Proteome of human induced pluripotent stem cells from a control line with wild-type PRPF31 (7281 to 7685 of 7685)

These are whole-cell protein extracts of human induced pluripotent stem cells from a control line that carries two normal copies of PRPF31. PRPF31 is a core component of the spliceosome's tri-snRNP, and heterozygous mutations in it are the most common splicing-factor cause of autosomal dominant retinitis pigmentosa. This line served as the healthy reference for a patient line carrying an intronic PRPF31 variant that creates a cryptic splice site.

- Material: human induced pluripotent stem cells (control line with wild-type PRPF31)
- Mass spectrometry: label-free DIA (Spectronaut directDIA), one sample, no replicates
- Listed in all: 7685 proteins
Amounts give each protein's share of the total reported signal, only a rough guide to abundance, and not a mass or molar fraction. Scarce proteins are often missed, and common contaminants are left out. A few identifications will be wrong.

gene_name,share (ppm)
SRR,1.5
NECTIN3,1.5
INO80D,1.5
ZNFX1,1.5
ZNF649,1.5
SLC25A38,1.5
PALB2,1.5
SP2,1.5
SNX19,1.5
IL17RD,1.5
SYT7,1.5
SSH2,1.5
GPR50,1.5
CMTR2,1.5
AMACR,1.5
FGFR1OP2,1.5
VPS37B,1.4
GLT8D2,1.4
CCNY,1.4
CELSR2,1.4
MCRIP2,1.4
LRFN1,1.4
FCHSD1,1.4
SUN2,1.4
ZC3HAV1L,1.4
CSNK1G1,1.4
KDR,1.4
E2F6,1.4
LPIN2,1.4
GARRE1,1.4
SCRN3,1.4
GNPDA2,1.4
BNIP3L,1.4
FBXW2,1.4
SHB,1.4
BDP1,1.4
PIK3CD,1.4
ZNF732/ZNF519,1.4
AXIN1,1.4
MMACHC,1.4
ATF2,1.4
YOD1,1.4
LRP4,1.4
MARF1,1.4
SPIN2A/SPIN2B,1.4
ZNF592,1.4
DAB2,1.4
STX2,1.4
ING3,1.4
SCAPER,1.4
RHOBTB3,1.4
DTNA,1.4
RBL1,1.4
KLHL23,1.4
PHACTR2,1.4
PRKAG2,1.4
ZNF526,1.4
KRIT1,1.4
MYORG,1.4
ZNF518A,1.4
ANKRD39,1.3
EME1,1.3
SPICE1,1.3
ZCCHC9,1.3
PHLDA3,1.3
SERPING1,1.3
LRRC75A,1.3
ZNF654,1.3
ARB2A,1.3
IRAK1,1.3
GNPTAB,1.3
RPS6KA6,1.3
DPAGT1,1.3
RHBDD2,1.3
PLPP6,1.3
BLOC1S5,1.3
ZNF385A,1.3
MPLKIP,1.3
NCKAP5L,1.3
NRXN1,1.3
CRLF1,1.3
LIG4,1.3
PLCB2,1.3
ERF,1.3
RTEL1,1.3
APOBEC3C,1.3
NKAPD1,1.3
P3H2,1.3
RPUSD1,1.3
ZBTB12,1.3
HMGCL,1.3
SORBS2,1.3
LIN37,1.3
GALNT14,1.3
FAM219A,1.3
CPT1C,1.3
MAST2,1.3
TUB,1.3
ATP8A1,1.3
SLC38A10,1.3
OSBPL6,1.3
ARNT,1.3
RAB2B,1.3
DEF6,1.3
KLHL15,1.3
AMPH,1.3
KLHL36,1.2
CDK2AP1,1.2
ENTR1,1.2
GGACT,1.2
BRF1,1.2
ADCY2,1.2
CEP112,1.2
RNF169,1.2
OTUD3,1.2
FAM76A,1.2
DENND6A,1.2
CDT1,1.2
TTC7B,1.2
DALRD3,1.2
KHK,1.2
PPP1R13B,1.2
STRADA,1.2
DENND4B,1.2
CD99,1.2
GLB1L2,1.2
BOLA1,1.2
CCDC61,1.2
PDGFRB,1.2
COMMD8,1.2
SLFN5,1.2
MYO5C,1.2
DOK1,1.2
SLC2A4,1.2
RCE1,1.2
ZNF708,1.2
STK17B,1.2
C5orf24,1.2
PRDM15,1.2
SNX16,1.2
SERAC1,1.2
USHBP1,1.2
MCM9,1.2
C16orf87,1.2
EXO1,1.2
PSTPIP2,1.2
CYLD,1.2
SNX21,1.2
WDR47,1.2
VCPKMT,1.1
LDHD,1.1
IFT20,1.1
CGREF1,1.1
PPP4R4,1.1
AP3B2,1.1
SENP5,1.1
MYO1F,1.1
CLK4,1.1
AGFG2,1.1
CRAT,1.1
NR3C1,1.1
LRP5,1.1
REPS2,1.1
GDPGP1,1.1
NEU3,1.1
KLF16,1.1
CLDN7,1.1
SKIL,1.1
PIF1,1.1
RNF121,1.1
MACC1,1.1
KIAA0586,1.1
ZNF616,1.1
OGFOD2,1.1
ELMO3,1.1
LRRC8D,1.1
PTOV1,1.1
CEP120,1.1
CDK10,1.1
PIGN,1.1
TMCC1,1.1
STN1,1.1
CDKN2A,1.1
SNAPC2,1.1
SKI,1.1
ZNF865,1.1
ABHD6,1.1
ELP5,1.1
SLC38A4,1.1
PRRG3,1.1
HASPIN,1.1
SH3PXD2A,1.1
COQ3,1.1
ATP9A,1.1
PRTFDC1,1
MATN2,1
CKAP2L,1
TAGLN3,1
CLSTN3,1
E2F3,1
SIRT2,1
ZNF3,1
HOMER2,1
CEP57,1
MGAT4B,1
ALPK3,1
NDST2,1
DGAT1,1
COL5A2,1
THBS2,1
HES1,1
GTF2A1,1
TBC1D8,1
RAB39B,1
CPE,1
ANKRD54,0.99
PLEKHA3,0.99
RESF1,0.99
VASH2,0.98
RWDD3,0.98
ATP5IF1,0.98
LZTS3,0.98
TNRC18,0.98
MKNK1,0.98
RFTN1,0.98
TMEM102,0.98
PPIP5K1,0.98
CMC4,0.97
SPRTN,0.97
ADAT2,0.96
ARHGAP44,0.96
ORAI1,0.95
MCF2L,0.95
GDF3,0.95
EPS8,0.95
ZNF696,0.95
NAT1,0.95
SLFN12,0.95
TSPAN14,0.94
PIGX,0.94
ZDHHC21,0.94
NDRG1,0.94
MDM4,0.94
EIF5A2,0.94
GRAMD4,0.93
PIK3AP1,0.92
NFIL3,0.92
DPPA2,0.92
SH3RF1,0.91
KMT2C,0.9
ZNF516,0.9
SRF,0.9
PPP1R3D,0.9
KLHDC10,0.9
ZSWIM7,0.89
ZBTB14,0.89
KNDC1,0.89
SEMA5B,0.88
KDELR1,0.87
LZTS1,0.87
ZBTB1,0.87
ULBP3,0.86
RUNX1T1,0.86
C2CD3,0.85
CCNF,0.85
FGFR2,0.84
PHLPP2,0.84
IPMK,0.84
HS6ST2,0.84
CEP250,0.83
TRIM36,0.83
FAM118A,0.82
USP38,0.82
CSPP1,0.82
CPEB4,0.82
HTRA1,0.81
TOM1L2,0.81
TAF11,0.81
RBAK,0.81
MAPK12,0.81
TMEM38B,0.81
FANCF,0.8
ADAMTS16,0.8
ANKRD13A,0.8
ST8SIA3,0.79
MTMR7,0.79
SLC1A3,0.79
SLC25A36,0.79
RIMS2,0.79
SEPTIN5,0.78
COBLL1,0.78
SLC7A6,0.78
PLXNA3,0.78
LIFR,0.78
ZRANB3,0.78
GLI1,0.78
MIDEAS,0.77
ATP11B,0.77
ZNHIT1,0.76
ZNF331,0.76
BCL2L2,0.76
OXSM,0.76
RNASEL,0.75
IFT172,0.74
KIAA1143,0.74
HCN4,0.73
ADGRE5,0.73
CCDC15,0.73
DYNLT3,0.73
LRRC8E,0.72
HELZ2,0.71
AMPD3,0.71
MGST2,0.71
INPP1,0.7
NRCAM,0.7
ESCO1,0.7
MAP2K5,0.7
SSX2IP,0.7
MALSU1,0.7
PLEKHG4,0.7
RGS12,0.7
ZNF234,0.69
CDKL5,0.69
RAD51B,0.69
PIEZO1,0.69
P2RX4,0.68
GSTT2/GSTT2B,0.68
ZNF184,0.67
MMP2,0.67
XPA,0.66
FAM135A,0.66
CCM2,0.66
LPGAT1,0.65
FBN2,0.64
SGCE,0.64
SMURF2,0.64
ADPRH,0.63
PJA1,0.63
UBASH3B,0.62
HABP4,0.62
ZNF131,0.62
RPS6KA4,0.62
BBS7,0.61
TRAF3,0.59
ZC3H3,0.59
SPIDR,0.58
OLFML2A,0.58
GTF3C6,0.58
CENPO,0.57
RADIL,0.57
ZBTB40,0.55
KLF3,0.54
CTNND2,0.54
STARD13,0.53
DIP2C,0.53
METTL18,0.53
ADGRV1,0.53
SMUG1,0.53
SESN3,0.53
BBS2,0.52
ZNF407,0.51
MTMR4,0.5
TUBD1,0.5
TMEM260,0.5
LCORL,0.49
PCDHGB4,0.49
JMJD7,0.49
RFX7,0.49
CASP8AP2,0.48
JMJD4,0.48
IRS1,0.48
COL6A3,0.47
AKNA,0.46
SIK2,0.45
TAB3,0.44
SAMD4A,0.44
EVI5L,0.43
DDHD2,0.43
FOXD3,0.41
NRBP2,0.41
ZNF324,0.4
VWDE,0.4
SLC35F6,0.39
MAN1A1,0.39
AHI1,0.38
NIN,0.37
ITPKB,0.37
ODAD2,0.35
CARD10,0.35
GLI3,0.35
CD99L2,0.34
ENTPD4,0.33
PSD3,0.32
ANKIB1,0.29
EFNA5,0.27
CARD8,0.25
FZD3,0.25
FAS,0.23
TECPR2,0.23
FERRY3,0.2
REV3L,0.2
DHX32,0.19
TNFRSF10D,0.19
ZNF420,0.19
TGDS,0.079